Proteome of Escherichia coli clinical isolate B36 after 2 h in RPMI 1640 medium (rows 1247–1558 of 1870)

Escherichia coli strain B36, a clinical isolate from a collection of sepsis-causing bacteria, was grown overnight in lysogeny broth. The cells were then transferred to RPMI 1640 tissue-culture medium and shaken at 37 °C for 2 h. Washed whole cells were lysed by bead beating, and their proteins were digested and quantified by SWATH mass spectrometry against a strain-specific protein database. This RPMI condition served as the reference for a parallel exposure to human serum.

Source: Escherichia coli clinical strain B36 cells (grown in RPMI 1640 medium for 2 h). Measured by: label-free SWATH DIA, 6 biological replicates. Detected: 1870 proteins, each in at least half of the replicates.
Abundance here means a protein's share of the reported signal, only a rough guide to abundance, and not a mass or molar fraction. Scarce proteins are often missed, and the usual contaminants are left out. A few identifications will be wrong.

- Protein YceI (yceI) [P0A8X2]; 34 ppm
- 2-octaprenyl-6-methoxyphenol hydroxylase (ubiH) [P25534]; 34 ppm
- Uracil-DNA glycosylase (ung) [P12295]; 34 ppm
- Putative protein YbeM (ybeM) [P0DP64]; 34 ppm
- Cysteine synthase B (cysM) [P16703]; 34 ppm
- Phosphodiesterase YfcE (yfcE) [P67095]; 33 ppm
- Fatty acid metabolism regulator protein (fadR) [P0A8V6]; 33 ppm
- High frequency lysogenization protein HflD (hflD) [P25746]; 33 ppm
- Protein YdhQ (ydhQ) [P77552]; 33 ppm
- Uncharacterized protein YidR (yidR) [P31455]; 33 ppm
- Bifunctional uridylyltransferase/uridylyl-removing enzyme (glnD) [P27249]; 33 ppm
- Lipid-A-disaccharide synthase (lpxB) [P10441]; 33 ppm
- Anaerobic ribonucleoside-triphosphate reductase (nrdD) [P28903]; 33 ppm
- HTH-type transcriptional regulator ArgP (argP) [P0A8S1]; 33 ppm
- Uncharacterized tRNA/rRNA methyltransferase LasT (lasT) [P37005]; 33 ppm
- 5-amino-6-(5-phospho-D-ribitylamino)uracil phosphatase YigB (yigB) [P0ADP0]; 33 ppm
- HTH-type transcriptional regulator HexR (hexR) [P46118]; 33 ppm
- Thiamine-binding periplasmic protein (thiB) [P31550]; 33 ppm
- Protein YecM (yecM) [P52007]; 33 ppm
- Respiratory nitrate reductase 1 gamma chain (narI) [P11350]; 33 ppm
- Class B acid phosphatase (aphA) [P0AE22]; 32 ppm
- Transcriptional regulatory protein BasR (basR) [P30843]; 32 ppm
- Heat shock protein HslJ (hslJ) [P52644]; 32 ppm
- Protease 2 (ptrB) [P24555]; 32 ppm
- Cell division protein YtfB (ytfB) [P39310]; 32 ppm
- 5-amino-6-(5-phospho-D-ribitylamino)uracil phosphatase YbjI (ybjI) [P75809]; 32 ppm
- tRNA pseudouridine synthase B (truB) [P60340]; 32 ppm
- Protein YffB (yffB) [P24178]; 32 ppm
- Intermembrane phospholipid transport system binding protein MlaB (mlaB) [P64602]; 32 ppm
- Transcriptional regulator MraZ (mraZ) [P22186]; 31 ppm
- Colicin I receptor (cirA) [P17315]; 31 ppm
- Uroporphyrinogen-III synthase (hemD) [P09126]; 31 ppm
- Probable protein kinase UbiB (ubiB) [P0A6A0]; 31 ppm
- Uncharacterized protein YbhP (ybhP) [P0AAW1]; 31 ppm
- Regulatory ATPase RavA (ravA) [P31473]; 31 ppm
- Fatty acid oxidation complex subunit alpha (fadJ) [P77399]; 31 ppm
- Bifunctional riboflavin kinase/FMN adenylyltransferase (ribF) [P0AG40]; 31 ppm
- Acetolactate synthase isozyme 1 large subunit (ilvB) [P08142]; 31 ppm
- Octanoyltransferase (lipB) [P60720]; 31 ppm
- Ribosomal RNA large subunit methyltransferase G (rlmG) [P42596]; 31 ppm
- Inner membrane protein YhjD (yhjD) [P37642]; 31 ppm
- Exu regulon transcriptional regulator (exuR) [P0ACL2]; 31 ppm
- Endoglucanase (bcsZ) [P37651]; 31 ppm
- Methionine import ATP-binding protein MetN (metN) [P30750]; 30 ppm
- Uncharacterized protein YheO (yheO) [P64624]; 30 ppm
- Bifunctional (p)ppGpp synthase/hydrolase SpoT (spoT) [P0AG24]; 30 ppm
- Penicillin-binding protein 1A (mrcA) [P02918]; 30 ppm
- Putative Lon protease homolog (ycbZ) [P75867]; 30 ppm
- Uncharacterized protein YbjD (ybjD) [P75828]; 30 ppm
- Fumarate reductase subunit C (frdC) [P0A8Q0]; 30 ppm
- ECF RNA polymerase sigma-E factor (rpoE) [P0AGB6]; 30 ppm
- Esterase YpfH (ypfH) [P76561]; 30 ppm
- RecBCD enzyme subunit RecC (recC) [P07648]; 30 ppm
- DNA translocase FtsK (ftsK) [P46889]; 30 ppm
- Uncharacterized protein YegU (yegU) [P76418]; 30 ppm
- Acyl-CoA thioester hydrolase YciA (yciA) [P0A8Z0]; 30 ppm
- DNA repair protein RadA (radA) [P24554]; 30 ppm
- Trp operon repressor (trpR) [P0A881]; 30 ppm
- tRNA sulfurtransferase (thiI) [P77718]; 30 ppm
- Cytochrome bd-I ubiquinol oxidase subunit 2 (cydB) [P0ABK2]; 29 ppm
- Dihydroneopterin triphosphate 2'-epimerase (folX) [P0AC19]; 29 ppm
- Nicotinamide-nucleotide amidohydrolase PncC (pncC) [P0A6G3]; 29 ppm
- Altronate dehydratase (uxaA) [P42604]; 29 ppm
- Isoaspartyl peptidase (iaaA) [P37595]; 29 ppm
- Cysteine desulfuration protein SufE (sufE) [P76194]; 29 ppm
- Ribosomal RNA small subunit methyltransferase I (rsmI) [P67087]; 29 ppm
- Phosphoserine phosphatase (serB) [P0AGB0]; 29 ppm
- Phosphate regulon transcriptional regulatory protein PhoB (phoB) [P0AFJ5]; 29 ppm
- Lipopolysaccharide export system protein LptA (lptA) [P0ADV1]; 29 ppm
- 5-oxoprolinase subunit B (pxpB) [P0AAV4]; 29 ppm
- Glutathione/L-cysteine transport system ATP-binding/permease protein CydD (cydD) [P29018]; 29 ppm
- Protein translocase subunit SecF (secF) [P0AG93]; 29 ppm
- Murein tetrapeptide carboxypeptidase (ldcA) [P76008]; 29 ppm
- Uncharacterized HTH-type transcriptional regulator YddM (yddM) [P67699]; 28 ppm
- Translocation and assembly module subunit TamA (tamA) [P0ADE4]; 28 ppm
- Uncharacterized protein YbjX (ybjX) [P75829]; 28 ppm
- Hydrogenase 1 maturation protease (hyaD) [P19930]; 28 ppm
- Leu/Ile/Val-binding protein (livJ) [P0AD96]; 28 ppm
- Sulfate/thiosulfate import ATP-binding protein CysA (cysA) [P16676]; 28 ppm
- Ribosomal RNA small subunit methyltransferase G (rsmG) [P0A6U5]; 28 ppm
- Pyridoxine/pyridoxal/pyridoxamine kinase (pdxK) [P40191]; 28 ppm
- Omega-amidase YafV (yafV) [Q47679]; 28 ppm
- N-acetylneuraminate lyase (nanA) [P0A6L4]; 28 ppm
- Glucose-1-phosphate thymidylyltransferase 2 (rffH) [P61887]; 28 ppm
- Ribosome-associated ATPase (rbbA) [P37624]; 28 ppm
- PTS system N,N'-diacetylchitobiose-specific EIIB component (chbB) [P69795]; 28 ppm
- Peptide chain release factor RF1 (prfA) [P0A7I0]; 28 ppm
- N-acetyl-D-glucosamine kinase (nagK) [P75959]; 28 ppm
- L-threonate dehydrogenase (ltnD) [Q46888]; 27 ppm
- Sigma factor-binding protein Crl (crl) [P24251]; 27 ppm
- DNA-binding transcriptional dual regulator ModE (modE) [P0A9G8]; 27 ppm
- HTH-type transcriptional repressor NanR (nanR) [P0A8W0]; 27 ppm
- Uncharacterized protein YfcL (yfcL) [P64540]; 27 ppm
- Probable L,D-transpeptidase YcbB (ycbB) [P22525]; 27 ppm
- 6-phosphogluconate phosphatase (yieH) [P31467]; 27 ppm
- Uncharacterized metal-dependent hydrolase YcfH (ycfH) [P0AFQ7]; 27 ppm
- FMN-dependent NADH:quinone oxidoreductase (azoR) [P41407]; 27 ppm
- tRNA U34 carboxymethyltransferase (cmoB) [P76291]; 27 ppm
- PanD regulatory factor (panZ) [P37613]; 26 ppm
- Cysteine desulfurase CsdA (csdA) [Q46925]; 26 ppm
- Phosphoethanolamine transferase EptC (eptC) [P0CB39]; 26 ppm
- Glyoxylate/hydroxypyruvate reductase A (ghrA) [P75913]; 26 ppm
- Multifunctional CCA protein (cca) [P06961]; 26 ppm
- HTH-type transcriptional regulator DicA (dicA) [P06966]; 26 ppm
- Cytochrome bd-II ubiquinol oxidase subunit 1 (appC) [P26459]; 26 ppm
- Lipopolysaccharide export system permease protein LptG (lptG) [P0ADC6]; 26 ppm
- RutC family protein YoaB (yoaB) [P0AEB7]; 26 ppm
- Uncharacterized lipoprotein YajI (yajI) [P46122]; 26 ppm
- Ribosomal RNA small subunit methyltransferase E (rsmE) [P0AGL7]; 26 ppm
- Exodeoxyribonuclease 7 small subunit (xseB) [P0A8G9]; 26 ppm
- Protoporphyrinogen IX dehydrogenase [quinone] (hemG) [P0ACB4]; 25 ppm
- Sec-independent protein translocase protein TatB (tatB) [P69425]; 25 ppm
- DnaA regulatory inactivator Hda (hda) [P69931]; 25 ppm
- Glucarate dehydratase-related protein (gudX) [Q46915]; 25 ppm
- Putative RNA-binding protein YbcJ (ybcJ) [P0AAS7]; 25 ppm
- UPF0149 protein YgfB (ygfB) [P0A8C4]; 25 ppm
- 3-ketoacyl-CoA thiolase FadI (fadI) [P76503]; 25 ppm
- Tol-Pal system protein TolQ (tolQ) [P0ABU9]; 25 ppm
- NADPH-dependent ferric-chelate reductase (yqjH) [Q46871]; 25 ppm
- L-asparaginase 1 (ansA) [P0A962]; 25 ppm
- Uncharacterized protein YjaG (yjaG) [P32680]; 25 ppm
- Farnesyl diphosphate synthase (ispA) [P22939]; 25 ppm
- Lipopolysaccharide assembly protein A (lapA) [P0ACV4]; 25 ppm
- UvrABC system protein C (uvrC) [P0A8G0]; 25 ppm
- D-erythrose-4-phosphate dehydrogenase (epd) [P0A9B6]; 25 ppm
- Arsenate reductase (arsC) [P0AB96]; 25 ppm
- Lipopolysaccharide heptosyltransferase 3 (waaQ) [P25742]; 25 ppm
- Phosphotransferase RcsD (rcsD) [P39838]; 25 ppm
- 3',5'-cyclic adenosine monophosphate phosphodiesterase CpdA (cpdA) [P0AEW4]; 25 ppm
- Ribonuclease I (rna) [P21338]; 25 ppm
- Protein YqjC (yqjC) [P42616]; 24 ppm
- Isochorismatase family protein YecD (yecD) [P0ADI7]; 24 ppm
- Xanthine-guanine phosphoribosyltransferase (gpt) [P0A9M5]; 24 ppm
- Bifunctional ligase/repressor BirA (birA) [P06709]; 24 ppm
- Anaerobic dimethyl sulfoxide reductase chain B (dmsB) [P18776]; 24 ppm
- Galactarate dehydratase (L-threo-forming) (garD) [P39829]; 24 ppm
- o-succinylbenzoate synthase (menC) [P29208]; 24 ppm
- Pyridoxal phosphate homeostasis protein (yggS) [P67080]; 24 ppm
- UPF0229 protein YeaH (yeaH) [P76235]; 24 ppm
- Hydrogenase-2 small chain (hybO) [P69741]; 24 ppm
- Hydroxyacylglutathione hydrolase GloC (gloC) [P75849]; 24 ppm
- Lipoprotein NlpI (nlpI) [P0AFB1]; 24 ppm
- Intermembrane phospholipid transporter YhdP (yhdP) [P46474]; 24 ppm
- Glycerol-3-phosphate regulon repressor (glpR) [P0ACL0]; 24 ppm
- Lipopolysaccharide glucosyltransferase WaaG (waaG) [P25740]; 24 ppm
- Phosphohistidine phosphatase SixA (sixA) [P76502]; 24 ppm
- Sulfofructose kinase (yihV) [P32143]; 24 ppm
- 1-deoxy-D-xylulose 5-phosphate reductoisomerase (dxr) [P45568]; 24 ppm
- Alanine racemase, biosynthetic (alr) [P0A6B4]; 24 ppm
- Probable HTH-type transcriptional regulator YhaJ (yhaJ) [P67660]; 23 ppm
- Low-affinity inorganic phosphate transporter PitA (pitA) [P0AFJ7]; 23 ppm
- Uncharacterized protein YmgD (ymgD) [P0AB46]; 23 ppm
- UDP-N-acetylglucosamine 2-epimerase (wecB) [P27828]; 23 ppm
- Dipeptide and tripeptide permease A (dtpA) [P77304]; 23 ppm
- Ribosomal RNA small subunit methyltransferase F (rsmF) [P76273]; 23 ppm
- Lipoate-protein ligase A (lplA) [P32099]; 23 ppm
- Membrane-bound lytic murein transglycosylase A (mltA) [P0A935]; 23 ppm
- Isopentenyl-diphosphate Delta-isomerase (idi) [Q46822]; 23 ppm
- Uncharacterized Nudix hydrolase NudL (nudL) [P43337]; 23 ppm
- Guanosine-5'-triphosphate,3'-diphosphate pyrophosphatase (gppA) [P25552]; 23 ppm
- Uncharacterized protein YbjS (ybjS) [P75821]; 23 ppm
- Uncharacterized Nudix hydrolase YfcD (yfcD) [P65556]; 23 ppm
- Proline/betaine transporter (proP) [P0C0L7]; 23 ppm
- Iron-sulfur cluster assembly protein CyaY (cyaY) [P27838]; 23 ppm
- Ribosomal RNA large subunit methyltransferase M (rlmM) [P0ADR6]; 23 ppm
- Small heat shock protein IbpA (ibpA) [P0C054]; 22 ppm
- Probable ABC transporter periplasmic-binding protein SapA (sapA) [Q47622]; 22 ppm
- DNA polymerase III subunit tau (dnaX) [P06710]; 22 ppm
- Thermoresistant gluconokinase (gntK) [P46859]; 22 ppm
- Probable phospholipid transport protein YdbH (ydbH) [P52645]; 22 ppm
- LPS-assembly lipoprotein LptM (lptM) [P0ADN6]; 22 ppm
- Arginine repressor (argR) [P0A6D0]; 22 ppm
- Uncharacterized protein YcgB (ycgB) [P29013]; 22 ppm
- 1-acyl-sn-glycerol-3-phosphate acyltransferase (plsC) [P26647]; 22 ppm
- Uncharacterized oxidoreductase YeiQ (yeiQ) [P33029]; 22 ppm
- Glutarate 2-hydroxylase (glaH) [P76621]; 22 ppm
- Bifunctional protein Aas (aas) [P31119]; 22 ppm
- tRNA/tmRNA (uracil-C(5))-methyltransferase (trmA) [P23003]; 22 ppm
- HTH-type transcriptional repressor CytR (cytR) [P0ACN7]; 22 ppm
- Cell division protein FtsP (ftsP) [P26648]; 21 ppm
- UDP-N-acetyl-D-mannosamine dehydrogenase (wecC) [P27829]; 21 ppm
- Cyclic pyranopterin monophosphate synthase (moaC) [P0A738]; 21 ppm
- Sulfurtransferase TusE (tusE) [P0AB18]; 21 ppm
- Apolipoprotein N-acyltransferase (lnt) [P23930]; 21 ppm
- Ribosomal RNA small subunit methyltransferase B (rsmB) [P36929]; 21 ppm
- sn-glycerol-3-phosphate import ATP-binding protein UgpC (ugpC) [P10907]; 21 ppm
- Uncharacterized lipoprotein YgeR (ygeR) [Q46798]; 21 ppm
- TDP-N-acetylfucosamine:lipid II N-acetylfucosaminyltransferase (wecF) [P56258]; 21 ppm
- Cardiolipin synthase A (clsA) [P0A6H8]; 21 ppm
- Glycogen debranching enzyme (glgX) [P15067]; 21 ppm
- Serine endoprotease DegS (degS) [P0AEE3]; 21 ppm
- Lipoprotein BsmA (bsmA) [P39297]; 21 ppm
- Pimeloyl-[acyl-carrier protein] methyl ester esterase (bioH) [P13001]; 21 ppm
- Sensor histidine kinase CpxA (cpxA) [P0AE82]; 21 ppm
- Spermidine N(1)-acetyltransferase (speG) [P0A951]; 20 ppm
- Zinc/cadmium/lead-transporting P-type ATPase (zntA) [P37617]; 20 ppm
- Uncharacterized protein YpfG (ypfG) [P76559]; 20 ppm
- Uncharacterized HTH-type transcriptional regulator YieP (yieP) [P31475]; 20 ppm
- Hydrogenase-2 operon protein HybA (hybA) [P0AAJ8]; 20 ppm
- Aspartate 1-decarboxylase (panD) [P0A790]; 20 ppm
- 7-cyano-7-deazaguanine synthase (queC) [P77756]; 20 ppm
- Pantothenate kinase (coaA) [P0A6I3]; 20 ppm
- Outer membrane porin F (ompF) [P02931]; 20 ppm
- Peptidoglycan-associated lipoprotein (pal) [P0A912]; 20 ppm
- Disulfide-bond oxidoreductase YfcG (yfcG) [P77526]; 20 ppm
- Universal stress protein C (uspC) [P46888]; 20 ppm
- Large-conductance mechanosensitive channel (mscL) [P0A742]; 20 ppm
- Regulator of sigma D (rsd) [P0AFX4]; 20 ppm
- Nitrate/nitrite response regulator protein NarP (narP) [P31802]; 20 ppm
- Probable iron export ATP-binding protein FetA (fetA) [P77279]; 20 ppm
- Lipopolysaccharide export system permease protein LptF (lptF) [P0AF98]; 19 ppm
- tRNA (cytidine(34)-2'-O)-methyltransferase (trmL) [P0AGJ7]; 19 ppm
- Uncharacterized protein YaiW (yaiW) [P77562]; 19 ppm
- Acetylglutamate kinase (argB) [P0A6C8]; 19 ppm
- Transcriptional repressor IclR (iclR) [P16528]; 19 ppm
- Fe(3+) dicitrate transport ATP-binding protein FecE (fecE) [P15031]; 19 ppm
- DNA-binding transcriptional regulator BolA (bolA) [P0ABE2]; 19 ppm
- Cell division protein FtsX (ftsX) [P0AC30]; 19 ppm
- HTH-type transcriptional regulator GalR (galR) [P03024]; 19 ppm
- RNA polymerase sigma-54 factor (rpoN) [P24255]; 19 ppm
- Flagellar hook protein FlgE (flgE) [P75937]; 19 ppm
- Stationary phase-inducible protein CsiE (csiE) [P54901]; 19 ppm
- Protein-export membrane protein SecG (secG) [P0AG99]; 19 ppm
- Isochorismate synthase MenF (menF) [P38051]; 19 ppm
- Holliday junction branch migration complex subunit RuvB (ruvB) [P0A812]; 19 ppm
- Ribonuclease D (rnd) [P09155]; 18 ppm
- Mechanosensitive channel MscK (mscK) [P77338]; 18 ppm
- Uncharacterized oxidoreductase YbbO (ybbO) [P0AFP4]; 18 ppm
- Probable phosphoribulokinase (prkB) [P0AEX5]; 18 ppm
- L-amino acid N-acetyltransferase AaaT (aaaT) [P46854]; 18 ppm
- Putative gluconeogenesis factor (ybhK) [P75767]; 18 ppm
- Mlc titration factor A (mtfA) [P76346]; 18 ppm
- Luciferase-like monooxygenase (yhbW) [P0ADV5]; 18 ppm
- 5-keto-4-deoxy-D-glucarate aldolase (garL) [P23522]; 18 ppm
- 3-isopropylmalate dehydratase large subunit (leuC) [P0A6A6]; 18 ppm
- Ribosomal silencing factor RsfS (rsfS) [P0AAT6]; 18 ppm
- Probable dehydratase PflD (pflD) [P32674]; 18 ppm
- Sugar phosphatase YbiV (ybiV) [P75792]; 17 ppm
- Cystathionine gamma-synthase (metB) [P00935]; 17 ppm
- L-serine dehydratase TdcG (tdcG) [P42630]; 17 ppm
- dTTP/UTP pyrophosphatase (yhdE) [P25536]; 17 ppm
- Antitoxin CcdA (ccdA) [P62552]; 17 ppm
- Lipopolysaccharide glucosyltransferase WaaO (waaO) [P27128]; 17 ppm
- Cystathionine beta-lyase MetC (metC) [P06721]; 17 ppm
- Altronate oxidoreductase (uxaB) [P0A6L7]; 17 ppm
- Glycine betaine uptake system ATP-binding protein YehX (yehX) [P33360]; 17 ppm
- Uncharacterized electron transport protein YkgF (ykgF) [P77536]; 17 ppm
- D-allose-binding periplasmic protein (alsB) [P39265]; 17 ppm
- HTH-type transcriptional repressor CsqR (csqR) [P32144]; 17 ppm
- Formate dehydrogenase H (fdhF) [P07658]; 17 ppm
- Bacterial microcompartment shell protein EutL (eutL) [P76541]; 17 ppm
- Imidazole glycerol phosphate synthase subunit HisH (hisH) [P60595]; 17 ppm
- Probable phosphoglycerate mutase GpmB (gpmB) [P0A7A2]; 17 ppm
- Hydrogenase 3 maturation protease (hycI) [P0AEV9]; 17 ppm
- Purine nucleoside phosphorylase YfiH (yfiH) [P33644]; 17 ppm
- Ribosomal large subunit pseudouridine synthase C (rluC) [P0AA39]; 17 ppm
- Nucleoside permease NupC (nupC) [P0AFF2]; 17 ppm
- Xylulose kinase (xylB) [P09099]; 17 ppm
- tRNA (guanosine(18)-2'-O)-methyltransferase (trmH) [P0AGJ2]; 17 ppm
- Uncharacterized N-acetyltransferase YjgM (yjgM) [P39337]; 17 ppm
- Holliday junction branch migration complex subunit RuvA (ruvA) [P0A809]; 17 ppm
- 3-deoxy-D-manno-octulosonic acid transferase (waaA) [P0AC75]; 17 ppm
- FKBP-type 16 kDa peptidyl-prolyl cis-trans isomerase (fkpB) [P0AEM0]; 17 ppm
- DNA replication terminus site-binding protein (tus) [P16525]; 16 ppm
- Uncharacterized protein YebG (yebG) [P0ACY9]; 16 ppm
- UPF0294 protein YafD (yafD) [P0A8U2]; 16 ppm
- ATP-dependent RNA helicase HrpB (hrpB) [P37024]; 16 ppm
- ADP compounds hydrolase NudE (nudE) [P45799]; 16 ppm
- ABC transporter ATP-binding protein ModF (modF) [P31060]; 16 ppm
- Lactose operon repressor (lacI) [P03023]; 16 ppm
- Uncharacterized protein YecF (yecF) [P0AD07]; 16 ppm
- Uncharacterized lipoprotein YgdR (ygdR) [P65294]; 16 ppm
- Ras-like GTPase YcjX (ycjX) [P76046]; 16 ppm
- Phage shock protein B (pspB) [P0AFM9]; 16 ppm
- Probable cyclic di-GMP phosphodiesterase PdeB (pdeB) [P77473]; 16 ppm
- Lipopolysaccharide core heptose(I) kinase WaaP (waaP) [P25741]; 16 ppm
- Formate hydrogenlyase subunit 5 (hycE) [P16431]; 16 ppm
- DNA-binding transcriptional repressor Mlc (mlc) [P50456]; 16 ppm
- Acetylornithine/succinyldiaminopimelate aminotransferase (argD) [P18335]; 16 ppm
- Peptidyl-prolyl cis-trans isomerase C (ppiC) [P0A9L5]; 16 ppm
- Carnitinyl-CoA dehydratase (caiD) [P31551]; 15 ppm
- Transcriptional repressor FrmR (frmR) [P0AAP3]; 15 ppm
- 2-succinyl-5-enolpyruvyl-6-hydroxy-3-cyclohexene-1-carboxylate synthase (menD) [P17109]; 15 ppm
- [Ribosomal protein uS5]-alanine N-acetyltransferase (rimJ) [P0A948]; 15 ppm
- Ornithine carbamoyltransferase subunit I (argI) [P04391]; 15 ppm
- Ribonuclease P protein component (rnpA) [P0A7Y8]; 15 ppm
- Regulator of sigma-E protease RseP (rseP) [P0AEH1]; 15 ppm
- Lipid A 1-diphosphate synthase (lpxT) [P76445]; 15 ppm
- Exodeoxyribonuclease 7 large subunit (xseA) [P04994]; 15 ppm
- Putative cation/proton antiporter YbaL (ybaL) [P39830]; 15 ppm
- Medium/long-chain acyl-CoA thioesterase YigI (yigI) [P0ADP2]; 15 ppm
- Putative dehydratase subunit YjiM (yjiM) [P39384]; 15 ppm
- Uncharacterized protein YiiQ (yiiQ) [P32160]; 15 ppm
- UPF0125 protein RatB (ratB) [P52119]; 15 ppm
- UPF0482 protein YnfB (ynfB) [P76170]; 15 ppm
- RecBCD enzyme subunit RecD (recD) [P04993]; 15 ppm
- Acetylornithine deacetylase (argE) [P23908]; 15 ppm
- Transcriptional regulatory protein YpdB (ypdB) [P0AE39]; 15 ppm
- Phosphogluconate dehydratase (edd) [P0ADF6]; 14 ppm
- Putative monooxygenase YdhR (ydhR) [P0ACX3]; 14 ppm
- High-affinity zinc uptake system protein ZnuA (znuA) [P39172]; 14 ppm
- Flavodoxin YqcA (yqcA) [P65367]; 14 ppm
- Uncharacterized protein YejA (yejA) [P33913]; 14 ppm
- Prophage lipoprotein Bor homolog (borD) [P77330]; 14 ppm
- Fructose-1-phosphate phosphatase YqaB (yqaB) [P77475]; 14 ppm
- Uncharacterized protein YehS (yehS) [P33355]; 14 ppm
- Nicotinate phosphoribosyltransferase (pncB) [P18133]; 14 ppm
- Uncharacterized protein YjiL (yjiL) [P39383]; 14 ppm
- Uncharacterized protein YddH (yddH) [P76121]; 14 ppm
- Antitoxin PrlF (prlF) [P15373]; 14 ppm
- UPF0283 membrane protein YcjF (ycjF) [P0A8R7]; 14 ppm
- 2-dehydropantoate 2-reductase (panE) [P0A9J4]; 14 ppm